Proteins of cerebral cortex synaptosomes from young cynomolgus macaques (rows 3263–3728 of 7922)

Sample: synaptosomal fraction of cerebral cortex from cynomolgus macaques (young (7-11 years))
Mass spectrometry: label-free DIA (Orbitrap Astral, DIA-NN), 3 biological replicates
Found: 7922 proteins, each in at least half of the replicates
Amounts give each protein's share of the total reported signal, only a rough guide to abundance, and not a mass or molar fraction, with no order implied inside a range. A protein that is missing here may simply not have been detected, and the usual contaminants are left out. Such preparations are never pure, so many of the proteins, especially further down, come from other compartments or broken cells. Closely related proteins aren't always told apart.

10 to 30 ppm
symbol,name
A0A2K5U842,Ig-like domain-containing protein
A0A2K5UDA7,DNA-directed RNA polymerase subunit
A0A2K5UNL7,MRH domain-containing protein
A0A2K5UTJ8,ASD2 domain-containing protein
A0A2K5UYE5,Ubiquitin-like domain-containing protein
A0A2K5V3J3,Tr-type G domain-containing protein
A0A2K5V7U3,Kazrin
A0A2K5VD07,Trio Rho guanine nucleotide exchange factor
A0A2K5VK41,Contactin-associated protein-like 4
A0A2K5VQN4,Sulfatase-modifying factor enzyme domain-containing protein
A0A2K5VX69,Protein tyrosine phosphatase receptor type N2
A0A2K5VX94,Myosin tail domain-containing protein
A0A2K5VY20,Replication protein A 14 kDa subunit
A0A2K5W9L4,medium-chain acyl-CoA ligase
A0A2K5WD09,Uncharacterized protein
A0A2K5WJQ7,Bromo domain-containing protein
A0A2K5WP89,Ovostatin
A0A2K5WPS4,Small ribosomal subunit protein uS5
A0A2K5WPZ0,Dystrobrevin
A0A2K5WT49,BolA-like protein 2
A0A2K5WTT1,Metal transporter
A0A7N9CFM2,RRM domain-containing protein
A0A7N9CMU7,Phospholipid/glycerol acyltransferase domain-containing protein
A0A7N9CQ24,Transmembrane protein 121B
A0A7N9CSP3,Rabaptin coiled-coil domain-containing protein
A0A7N9CT28,Histone deacetylase 6
A0A7N9D0E2,c-Myc-binding protein
A0A7N9D924,Ig-like domain-containing protein
A0A7N9DGL6,MOB kinase activator 2
A0A7N9IED1,Neuroendocrine protein 7B2
AADAT,Aminoadipate aminotransferase
ABCB7,"Iron-sulfur clusters transporter ABCB7, mitochondrial"
ABCE1,ATP binding cassette subfamily E member 1
ACBD5,Acyl-CoA-binding domain-containing protein 5
ACSF3,Acyl-CoA synthetase family member 3
ADAM10,Disintegrin and metalloproteinase domain-containing protein 10
ADI1,Acireductone dioxygenase
AFG1L,AFG1 like ATPase
AFTPH,Aftiphilin
AGO1,Argonaute RISC component 1
AGO2,Protein argonaute-2
AGPS,Alkylglycerone-phosphate synthase
AKAP10,A-kinase anchoring protein 10
ALDH3B2,Aldehyde dehydrogenase 3 family member B2
ANKLE2,Ankyrin repeat and LEM domain containing 2
ANKRD13D,Ankyrin repeat domain 13D
ANKRD28,Ankyrin repeat domain 28
ANKRD29,Ankyrin repeat domain 29
ANXA3,Annexin
AP3S2,Adaptor related protein complex 3 subunit sigma 2
APC,APC regulator of WNT signaling pathway
ARMCX3,Armadillo repeat containing X-linked 3
ARVCF,ARVCF delta catenin family member
ASAP2,"ArfGAP with SH3 domain, ankyrin repeat and PH domain 2"
ASL,Argininosuccinate lyase
ASS1,Argininosuccinate synthase
ATE1,Arginyl-tRNA--protein transferase 1
ATG2B,Autophagy related 2B
ATP2C1,Calcium-transporting ATPase
ATP5IF1,"ATPase inhibitor, mitochondrial"
ATRNL1,Attractin like 1
B2M,Beta-2-microglobulin
BAD,BCL2 associated agonist of cell death
BHMT,Betaine--homocysteine S-methyltransferase 1
BIRC2,Baculoviral IAP repeat containing 2
BLOC1S1,Biogenesis of lysosome-related organelles complex 1 subunit 1
BLTP3B,Bridge-like lipid transfer protein family member 3B
C11orf54,Chromosome 11 open reading frame 54
C18orf25,Chromosome 18 open reading frame 25
C18orf32,Chromosome 18 open reading frame 32
CACNA1D,Voltage-dependent L-type calcium channel subunit alpha
CACNB2,Voltage-dependent L-type calcium channel subunit beta-2
CACNG3,Voltage-dependent calcium channel gamma-3 subunit
CAD,"Carbamoyl-phosphate synthetase 2, aspartate transcarbamylase, and dihydroorotase"
CALCOCO2,Calcium-binding and coiled-coil domain-containing protein 2
CBLN4,Cerebellin 4 precursor
CCDC127,Coiled-coil domain containing 127
CCDC43,Coiled-coil domain-containing protein 43
CCDC88A,Coiled-coil domain containing 88A
CCDC97,Coiled-coil domain containing 97
CD55,CD55 molecule (Cromer blood group)
CDC42EP1,CDC42 effector protein 1
CDH18,Cadherin 18
CDH20,Cadherin-20
CDH9,Cadherin 9
CDK18,Cyclin dependent kinase 18
CDK5RAP3,CDK5 regulatory subunit associated protein 3
CEP97,Centrosomal protein 97
CLIC4,Chloride intracellular channel protein
CLPTM1,CLPTM1 regulator of GABA type A receptor forward trafficking
CNBP,CCHC-type zinc finger nucleic acid binding protein
CNOT3,CCR4-NOT transcription complex subunit 3
CNTN5,Contactin-5
COA1,Cytochrome c oxidase assembly factor 1
COL12A1,Collagen type XII alpha 1 chain
COMMD5,COMM domain-containing protein 5
COPG2,Coatomer subunit gamma
COQ4,"Ubiquinone biosynthesis protein COQ4 homolog, mitochondrial"
CPEB4,Cytoplasmic polyadenylation element binding protein 4
CPNE9,Copine family member 9
CPQ,Carboxypeptidase Q
CREB1,cAMP responsive element binding protein 1
CSAD,Cysteine sulfinic acid decarboxylase
CSMD2,CUB and Sushi multiple domains 2
CSNK1G3,Casein kinase I isoform gamma-3
CSTF3,Cleavage stimulation factor 77 kDa subunit
CTPS2,CTP synthase
CTTNBP2NL,CTTNBP2 N-terminal like
CUL1,Cullin 1
CUL4B,Cullin 4B
CYTH2,Cytohesin-2
DAAM1,Dishevelled associated activator of morphogenesis 1
DAB2IP,DAB2 interacting protein
DAGLA,sn-1-specific diacylglycerol lipase
DAGLB,sn-1-specific diacylglycerol lipase
DCUN1D4,DCN1-like protein
DDX43,RNA helicase
DGKE,Diacylglycerol kinase
DHDH,"Trans-1,2-dihydrobenzene-1,2-diol dehydrogenase"
DIAPH1,Diaphanous related formin 1
DIP2C,Disco interacting protein 2 homolog C
DLG5,Discs large MAGUK scaffold protein 5
DNAJB12,DnaJ heat shock protein family (Hsp40) member B12
DNASE2,Deoxyribonuclease-2-alpha
DNER,Delta/notch like EGF repeat containing
DOCK3,Dedicator of cytokinesis 3
DTD2,D-aminoacyl-tRNA deacylase
DUS4L,B-cell receptor-associated protein
EDC3,Enhancer of mRNA-decapping protein 3
EEPD1,Endonuclease/exonuclease/phosphatase family domain-containing protein 1
EFNB2,Ephrin B2
EIF3C,Eukaryotic translation initiation factor 3 subunit C
EIF3L,Eukaryotic translation initiation factor 3 subunit L
ELAVL4,ELAV-like protein
EML1,EMAP like 1
EML4,EMAP like 4
EML6,EMAP like 6
EPHA3,receptor protein-tyrosine kinase
EPHA5,receptor protein-tyrosine kinase
EPHB2,receptor protein-tyrosine kinase
EVI5L,Ecotropic viral integration site 5 like
EXOG,Exo/endonuclease G
FAM110B,Protein FAM110B
FAM117B,Family with sequence similarity 117 member B
FAM184A,Family with sequence similarity 184 member A
FARS2,phenylalanine--tRNA ligase
FBXL15,F-box/LRR-repeat protein 15
FCGR1A,Fc gamma receptor Ia
FGFR1,Fibroblast growth factor receptor
FGFR2,Fibroblast growth factor receptor
FKBP15,peptidylprolyl isomerase
FLII,FLII actin remodeling protein
FLYWCH1,FLYWCH family member 2
FLYWCH2,FLYWCH family member 2
FMR1,Fragile X messenger ribonucleoprotein 1
FUBP3,Far upstream element binding protein 3
G7Q3I7,Purine nucleoside phosphorylase
GAB2,GRB2 associated binding protein 2
GALC,Galactocerebrosidase
GGPS1,Geranylgeranyl diphosphate synthase 1
GHITM,Growth hormone inducible transmembrane protein
GIGYF1,GRB10 interacting GYF protein 1
GIGYF2,GRB10 interacting GYF protein 2
GMPR,GMP reductase
GNAI3,Guanine nucleotide-binding protein G(i) subunit alpha-3
GNAL,G protein subunit alpha L
GNB1L,G protein subunit beta 1 like
GNPDA2,Glucosamine-6-phosphate isomerase
GOLGA4,Golgin A4
GOLPH3,Golgi phosphoprotein 3
GPAA1,Glycosylphosphatidylinositol anchor attachment 1
GPR155,G protein-coupled receptor 155
GPR162,G protein-coupled receptor 162
GPT2,alanine transaminase
GRID1,Glutamate receptor
GRN,Granulin precursor
GSTS1,glutathione transferase
HBS1L,HBS1-like protein
HCCS,Holocytochrome c-type synthase
HIP1,Huntingtin interacting protein 1
HM13,Histocompatibility minor 13
HNRNPF,Heterogeneous nuclear ribonucleoprotein F
HOMER3,Homer scaffold protein 3
HPDL,4-hydroxyphenylpyruvate dioxygenase like
IDH3A,Isocitrate dehydrogenase
IDS,Iduronate 2-sulfatase
IGFBP5,Insulin-like growth factor-binding protein 5
IGSF11,Immunoglobulin superfamily member 11
IL18,Interleukin-18
IL1RAPL1,Interleukin-1 receptor accessory protein-like 1
INPP5J,Inositol polyphosphate-5-phosphatase J
INPP5K,Inositol polyphosphate-5-phosphatase K
INSR,Tyrosine-protein kinase receptor
ITGB2,Integrin beta
ITM2B,Integral membrane protein 2B
JAKMIP2,Janus kinase and microtubule interacting protein 2
JPH3,Junctophilin
KATNAL1,Multifunctional fusion protein
KCNB1,Potassium voltage-gated channel subfamily B member 1
KCND2,Potassium voltage-gated channel subfamily D member 2
KCNIP2,Potassium voltage-gated channel interacting protein 2
KCNJ10,Potassium inwardly rectifying channel subfamily J member 10
KIF5A,Kinesin family member 5A
KPNA1,Importin subunit alpha
KPNA4,Importin subunit alpha
KPNA6,Importin subunit alpha
LATS1,Large tumor suppressor kinase 1
LGALS8,Galectin
LGMN,Legumain
LMBRD1,Lysosomal cobalamin transport escort protein LMBD1
LMBRD2,LMBR1 domain containing 2
LOXHD1,Lipoxygenase homology PLAT domains 1
LRRTM1,Leucine-rich repeat transmembrane neuronal protein 1
LRRTM2,Leucine rich repeat transmembrane neuronal 2
LRTM2,Leucine rich repeats and transmembrane domains 2
LSS,Terpene cyclase/mutase family member
LZIC,Protein LZIC
MAN2B1,Lysosomal alpha-mannosidase
MARS2,"Methionine--tRNA ligase, mitochondrial"
MAST1,non-specific serine/threonine protein kinase
MAST4,non-specific serine/threonine protein kinase
MAVS,Mitochondrial antiviral signaling protein
MBNL2,Muscleblind like splicing regulator 2
MCU,Calcium uniporter protein
MERTK,receptor protein-tyrosine kinase
MGST1,Microsomal glutathione S-transferase 1
MIB1,RING-type E3 ubiquitin transferase
MIB2,RING-type E3 ubiquitin transferase
MICU3,Mitochondrial calcium uptake family member 3
MIOS,Meiosis regulator for oocyte development
MIX23,Protein MIX23
MKRN1,RING-type E3 ubiquitin transferase
MOCS1,Molybdenum cofactor synthesis 1
MPP7,MAGUK p55 subfamily member 7
MRAS,Muscle RAS oncogene homolog
MRPL16,Large ribosomal subunit protein uL16m
MRPL19,Large ribosomal subunit protein bL19m
MRPL28,Large ribosomal subunit protein bL28m
MRPL4,Large ribosomal subunit protein uL4m
MRPS10,Small ribosomal subunit protein uS10m
MRPS2,Mitochondrial ribosomal protein S2
MRPS30,Mitochondrial ribosomal protein S30
MTM1,Myotubularin
MTMR10,Myotubularin related protein 10
MTMR3,Phosphatidylinositol-3-phosphate phosphatase
MTMR6,phosphatidylinositol-3-phosphatase
MTMR7,phosphatidylinositol-3-phosphatase
MTMR9,Myotubularin related protein 9
MTOR,Serine/threonine-protein kinase mTOR
MVB12B,Multivesicular body subunit 12B
MYG1,MYG1 exonuclease
NAA15,"N-alpha-acetyltransferase 15, NatA auxiliary subunit"
NAA50,N-alpha-acetyltransferase 50
NAGA,Alpha-galactosidase
NAMPT,Nicotinamide phosphoribosyltransferase
NARS2,asparagine--tRNA ligase
NCOR1,Nuclear receptor corepressor 1
ND5,NADH-ubiquinone oxidoreductase chain 5
NF1,Neurofibromin 1
NHSL3,NHS like 3
NKIRAS2,NF-kappa-B inhibitor-interacting Ras-like protein 2
NLGN1,Neuroligin 1
NOS1,Nitric oxide synthase
NPC1,NPC intracellular cholesterol transporter 1
NRBF2,Nuclear receptor binding factor 2
NSUN4,5-methylcytosine rRNA methyltransferase NSUN4
NT5C1A,"5'-nucleotidase, cytosolic IA"
NT5C2,Cytosolic purine 5'-nucleotidase
NTNG1,Netrin G1
NUBPL,"NUBP iron-sulfur cluster assembly factor, mitochondrial"
NUDCD1,NudC domain-containing protein 1
NUP54,Nucleoporin 54
NUP62,Nucleoporin 62
NYAP1,Neuronal tyrosine phosphorylated phosphoinositide-3-kinase adaptor 1
OGN,Mimecan
OSBPL8,Oxysterol-binding protein
OSBPL9,Oxysterol-binding protein
OSTM1,Osteoclastogenesis associated transmembrane protein 1
P2RY12,P2Y purinoceptor 12
PACS2,Phosphofurin acidic cluster sorting protein 2
PARP1,Poly [ADP-ribose] polymerase
PCBP4,Poly(rC) binding protein 4
PCDH17,Protocadherin 17
PCM1,Pericentriolar material 1
PCNX2,Pecanex-like protein
PDE4D,Phosphodiesterase
PDLIM5,PDZ and LIM domain 5
PDYN,Proenkephalin-B
PEX11B,Peroxisomal biogenesis factor 11 beta
PGAP1,GPI inositol-deacylase
PHKA1,Phosphorylase b kinase regulatory subunit
PIGT,Phosphatidylinositol glycan anchor biosynthesis class T
PIKFYVE,1-phosphatidylinositol-3-phosphate 5-kinase
PISD,"Phosphatidylserine decarboxylase proenzyme, mitochondrial"
PITPNM2,Phosphatidylinositol transfer protein membrane associated 2
PLCB4,"1-phosphatidylinositol 4,5-bisphosphate phosphodiesterase"
PLCD3,Phosphoinositide phospholipase C
PLCG1,"1-phosphatidylinositol 4,5-bisphosphate phosphodiesterase gamma"
PLEKHF2,Pleckstrin homology and FYVE domain containing 2
PLPPR2,Phospholipid phosphatase related 2
PLSCR4,Phospholipid scramblase
PNKD,"Macaca fascicularis brain cDNA clone: QflA-19820, similar to human myofibrillogenesis regulator 1 (MR-1), mRNA, RefSeq: NM_015488.3"
PPFIA1,PTPRF interacting protein alpha 1
PPIE,Peptidyl-prolyl cis-trans isomerase E
PPP2R2D,Serine/threonine-protein phosphatase 2A 55 kDa regulatory subunit B
PPP2R5A,Serine/threonine-protein phosphatase 2A 56 kDa regulatory subunit
PRKAG1,5'-AMP-activated protein kinase subunit gamma-1
PRKAG2,Protein kinase AMP-activated non-catalytic subunit gamma 2
PRKCD,Protein kinase C delta type
PRMT2,Protein arginine methyltransferase 2
PRRC1,Proline rich coiled-coil 1
PTDSS1,Phosphatidylserine synthase
PTDSS2,Phosphatidylserine synthase
PTPN5,protein-tyrosine-phosphatase
PZP,PZP alpha-2-macroglobulin like
Q4R3Q8,Sodium/hydrogen exchanger
RAB11FIP2,RAB11 family interacting protein 2
RAB13,Ras-related protein Rab-13
RAB2B,"RAB2B, member RAS oncogene family"
RAB31,"RAB31, member RAS oncogene family"
RAB39B,"RAB39B, member RAS oncogene family"
RABEP2,Rab GTPase-binding effector protein 2
RABGAP1L,RAB GTPase activating protein 1 like
RABGEF1,RAB guanine nucleotide exchange factor 1
RAD54L2,RAD54 like 2
RALGAPA1,Ral GTPase activating protein catalytic subunit alpha 1
RAP1A,small monomeric GTPase
RASAL2,RAS protein activator like 2
RBBP4,"RB binding protein 4, chromatin remodeling factor"
RER1,Protein RER1
REXO2,"Macaca fascicularis brain cDNA clone: QflA-18631, similar to human small nuclease (DKFZP566E144), mRNA, RefSeq: NM_015523.1"
RGS17,"Macaca fascicularis brain cDNA clone: QbsB-10155, similar to human regulator of G-protein signalling 17 (RGS17), mRNA, RefSeq: NM_012419.3"
RGS20,Regulator of G protein signaling 20
RHOG,"Macaca fascicularis brain cDNA clone: QorA-10439, similar to human ras homolog gene family, member G (rho G) (RHOG), mRNA, RefSeq: NM_001665.2"
RNF141,RING finger protein 141
RNF25,Ring finger protein 25
RP2,Protein XRP2
RPA1,Replication protein A subunit
RPAP3,RNA polymerase II-associated protein 3
RPIA,ribose-5-phosphate isomerase
RPL13A,Large ribosomal subunit protein uL13
RPL36,60S ribosomal protein L36
RPL39,Large ribosomal subunit protein eL39
RPL5,Large ribosomal subunit protein uL18
RPS23,Small ribosomal subunit protein uS12
RPS6KA2,Ribosomal protein S6 kinase
RTN4R,Reticulon-4 receptor
RUFY2,RUN and FYVE domain containing 2
RUSF1,RUS family member 1
S100A9,Protein S100
SAE1,SUMO-activating enzyme subunit 1
SAMHD1,Deoxynucleoside triphosphate triphosphohydrolase SAMHD1
SCYL1,SCY1 like pseudokinase 1
SDF2L1,Stromal cell derived factor 2 like 1
SDK2,Sidekick cell adhesion molecule 2
SEC11C,Signal peptidase complex catalytic subunit SEC11
SEC24D,"SEC24 homolog D, COPII coat complex component"
SECISBP2L,SECIS binding protein 2 like
SENP8,"SUMO peptidase family member, NEDD8 specific"
SEPHS2,"selenide, water dikinase"
SERPINA3,Serpin family A member 3
SESTD1,SEC14 and spectrin domain containing 1
SF3B3,Splicing factor 3B subunit 3
SH2D5,SH2 domain containing 5
SHFL,Shiftless antiviral inhibitor of ribosomal frameshifting
SIPA1L2,Signal induced proliferation associated 1 like 2
SLC17A5,Solute carrier family 17 member 5
SLC20A2,Phosphate transporter
SLC25A13,"Electrogenic aspartate/glutamate antiporter SLC25A13, mitochondrial"
SLC29A1,Solute carrier family 29 member 1 (Augustine blood group)
SLC35F6,Solute carrier family 35 member F6
SLC4A8,Anion exchange protein
SLIT1,Slit guidance ligand 1
SLIT2,Slit guidance ligand 2
SMG5,Nonsense-mediated mRNA decay factor
SMYD3,[histone H3]-lysine(4) N-trimethyltransferase
SNRPA,U1 small nuclear ribonucleoprotein A
SNX15,Sorting nexin 15
SNX27,Sorting nexin 27
SNX7,Sorting nexin-7
SORBS3,Sorbin and SH3 domain containing 3
SORCS1,Sortilin related VPS10 domain containing receptor 1
SPIRE1,Protein spire homolog 1
SPRED1,Sprouty related EVH1 domain containing 1
SQOR,"Macaca fascicularis brain cDNA clone: QbsB-10232, similar to human sulfide quinone reductase-like (yeast) (SQRDL), mRNA, RefSeq: NM_021199.1"
SRA1,Steroid receptor RNA activator 1
SRC,Tyrosine-protein kinase
SRGAP1,SLIT-ROBO Rho GTPase activating protein 1
SRP68,Signal recognition particle subunit SRP68
SRP72,Signal recognition particle subunit SRP72
SRPK2,non-specific serine/threonine protein kinase
SRPRB,Signal recognition particle receptor subunit beta
SSH3,protein-serine/threonine phosphatase
ST8SIA3,"Macaca fascicularis brain cDNA clone: QorA-14590, similar to human sialyltransferase 8C (alpha2,3Galbeta1,4GlcNAcalpha2,8- sialyltransferase) (SIAT8C), mRNA, RefSeq: NM_015879.1"
STAU2,Double-stranded RNA-binding protein Staufen homolog 2
STIM1,Stromal interaction molecule 1
STK38L,Serine/threonine kinase 38 like
STX5,Syntaxin 5
SULT2B1,Sulfotransferase
SUOX,"Sulfite oxidase, mitochondrial"
SYNM,Synemin
TACC2,Transforming acidic coiled-coil containing protein 2
TAX1BP3,Tax1-binding protein 3
TBC1D10B,TBC1 domain family member 10B
TBC1D22A,TBC1 domain family member 22A
TBC1D25,TBC1 domain family member 25
TBCE,Tubulin-specific chaperone E
TCEA1,Transcription elongation factor
TCOF1,Treacle ribosome biogenesis factor 1
TENM2,Teneurin transmembrane protein 2
TERF2IP,Telomeric repeat-binding factor 2-interacting protein 1
TGM2,Protein-glutamine gamma-glutamyltransferase 2
TIAM2,TIAM Rac1 associated GEF 2
TIMM17B,Translocase of inner mitochondrial membrane 17B
TIMMDC1,"Complex I assembly factor TIMMDC1, mitochondrial"
TMEM167A,Protein kish
TMEM43,Transmembrane protein 43
TMEM50B,Transmembrane protein 50B
TMEM9,Transmembrane protein 9
TMF1,TATA element modulatory factor 1
TMTC3,dolichyl-phosphate-mannose--protein mannosyltransferase
TMTC4,dolichyl-phosphate-mannose--protein mannosyltransferase
TNIK,non-specific serine/threonine protein kinase
TNPO3,Transportin 3
TNS1,Tensin 1
TOM1L1,Target of myb1 like 1 membrane trafficking protein
TOR1AIP1,Torsin-1A-interacting protein 1
TP53I11,Tumor protein p53-inducible protein 11
TPMT,Thiopurine S-methyltransferase
TRAPPC8,Trafficking protein particle complex subunit 8
TRMT1,tRNA (guanine(26)-N(2))-dimethyltransferase
TRMT10C,tRNA methyltransferase 10 homolog C
TTC38,Tetratricopeptide repeat protein 38
TTC39C,Tetratricopeptide repeat domain 39C
TTPAL,Alpha tocopherol transfer protein like
TUBGCP4,Gamma-tubulin complex component
TUSC2,"Tumor suppressor 2, mitochondrial calcium regulator"
UACA,Uveal autoantigen with coiled-coil domains and ankyrin repeats
UBAP1,Ubiquitin associated protein 1
UBE2E2,E2 ubiquitin-conjugating enzyme
UBE2H,E2 ubiquitin-conjugating enzyme
UBR4,Ubiquitin protein ligase E3 component n-recognin 4
UBXN4,UBX domain-containing protein 4
UBXN7,UBX domain protein 7
UFL1,E3 UFM1-protein ligase 1
UNC5A,Netrin receptor UNC5
UNK,Unk zinc finger
UROD,Uroporphyrinogen decarboxylase
USP12,ubiquitinyl hydrolase 1
USP47,Ubiquitin carboxyl-terminal hydrolase 47
VAMP4,Vesicle associated membrane protein 4
VAMP7,Vesicle-associated membrane protein 7
VAV3,Vav guanine nucleotide exchange factor 3
VPS13C,Vacuolar protein sorting 13 homolog C
VPS33B,Vacuolar protein sorting-associated protein 33B
VPS39,VPS39 subunit of HOPS complex
VPS50,VPS50 subunit of EARP/GARPII complex
VPS53,Vacuolar protein sorting-associated protein 53 homolog
WDR45,WD repeat domain phosphoinositide-interacting protein 4
WDR54,WD repeat domain 54
XIAP,E3 ubiquitin-protein ligase XIAP
XKR4,XK-related protein
XPOT,Exportin-T
YIPF4,Protein YIPF
ZFYVE1,Zinc finger FYVE-type containing 1
ZNF365,Zinc finger protein 365